## AHCTF1 (AT-hook containing transcription factor 1), Sus scrofa [A0A5G2R3A1]

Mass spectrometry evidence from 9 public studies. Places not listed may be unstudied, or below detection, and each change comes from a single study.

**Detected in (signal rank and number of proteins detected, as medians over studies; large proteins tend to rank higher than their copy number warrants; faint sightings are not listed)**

- pancreatic ductal organoids [no. 1600 of 8300 (1 study)]
- left atrium [no. 1700 of 5200 (1 study)]
- granulosa cells [no. 1700 of 3700 (2 studies, 1500 to 2000)]
- right atrium [no. 2800 of 5200 (1 study)]
- pancreas [no. 3400 of 6500 (2 studies, 3100 to 3700)]
- right ventricle [no. 3200 of 5000 (1 study)]
- lung [no. 3800 of 6100 (1 study)]
- endometrium [no. 3500 of 5100 (1 study)]
- anterior pituitary cells [no. 4300 of 6400 (1 study)]

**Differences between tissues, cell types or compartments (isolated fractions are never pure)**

- heart tissue biopsies of pigs; left atrium vs left ventricle: 5-fold higher (n=3)